Piperidone

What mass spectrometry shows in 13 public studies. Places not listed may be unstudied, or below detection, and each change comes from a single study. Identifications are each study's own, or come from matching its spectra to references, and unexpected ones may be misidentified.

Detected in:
- blood serum (Homo sapiens); 3 studies
- cultured cells (Acinetobacter johnsonii); 1 study
- cultured cells (Acinetobacter radioresistens); 1 study
- blood plasma (Bos taurus); 1 study
- uterine fluid (Bos taurus); 1 study
- duodenum (Canis lupus familiaris); 1 study
- ileum (Canis lupus familiaris); 1 study
- colon (Canis lupus familiaris); 1 study
- rectum (Canis lupus familiaris); 1 study
- feces (Felis catus); 1 study
- blood plasma (Homo sapiens); 1 study
- cerebrospinal fluid (Homo sapiens); 1 study
- feces (Homo sapiens); 1 study
- juvenile (Metacarcinus magister); 1 study
- cecal contents (Mus musculus with Clostridium sporogenes); 1 study
- feces (Mus musculus with Clostridium sporogenes); 1 study
- blood serum (Mus musculus); 1 study
- urine (Mus musculus); 1 study
- feces (Sus scrofa); 1 study
- feces (Sus scrofa with Escherichia coli); 1 study
- feces (microbial community with Canis lupus familiaris); 1 study

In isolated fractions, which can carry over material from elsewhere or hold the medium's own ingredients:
- cultured cells, culture medium (Acinetobacter johnsonii); 1 study
- cultured cells, culture medium (Acinetobacter radioresistens); 1 study

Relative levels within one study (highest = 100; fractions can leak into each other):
- Canis lupus familiaris: rectum 100, colon 42, ileum 13, duodenum 5

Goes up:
- blood plasma of Holstein dairy cows; cows with metritis vs cows without metritis, at metritis diagnosis: 1.6× (n=52)
- feces of weaned piglets; day 6 vs day -1 in sham-dosed controls: 10× (n=4)
- uterine fluid of Holstein dairy cows; cows with metritis vs matched cows without metritis, on the day of metritis diagnosis: 11× (n=52)

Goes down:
- feces of healthy adult domestic shorthair cats; clindamycin with placebo (days 26-28) vs baseline: 12× (n=8)
- feces of healthy adult domestic shorthair cats; clindamycin with synbiotic (days 26-28) vs baseline: 5× (n=8)
- feces of healthy adult domestic shorthair research cats; clindamycin with placebo (end of 21-day treatment) vs baseline: 36× (n=4)
- feces of healthy adult domestic shorthair research cats; clindamycin with synbiotic (end of 21-day treatment) vs baseline: 11× (n=7)

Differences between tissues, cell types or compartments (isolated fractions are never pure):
- intestinal contents of healthy adult dogs; colon vs ileum: 7× higher (n=6)